HVO_1009 probable oxidoreductase (aldo-keto reductase family protein) in Haloferax volcanii

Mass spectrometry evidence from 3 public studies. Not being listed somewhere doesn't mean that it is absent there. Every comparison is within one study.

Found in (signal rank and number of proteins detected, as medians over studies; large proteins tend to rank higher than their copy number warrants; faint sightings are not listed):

* cultured cells [#280 of 2100 (2 studies, 170 to 390)]

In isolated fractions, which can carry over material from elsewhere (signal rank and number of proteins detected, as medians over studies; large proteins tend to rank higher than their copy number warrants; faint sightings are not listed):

* cultured cells, soluble fraction [#240 of 2200 (1 study)]
* cultured cells, membranes [#490 of 2200 (1 study)]